== PF3D7_1033500 WD repeat-containing protein 70, putative in Plasmodium falciparum ==

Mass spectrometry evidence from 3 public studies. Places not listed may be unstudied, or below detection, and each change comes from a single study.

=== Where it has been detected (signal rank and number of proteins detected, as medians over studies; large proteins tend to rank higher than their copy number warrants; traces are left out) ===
- asexual blood stage (Plasmodium falciparum with Homo sapiens): rank 2100 of 5900 (1 study)
- cultured cells: rank 1800 of 3800 (2 studies, 1400 to 2200)
- gametocytes: rank 2500 of 4300 (1 study)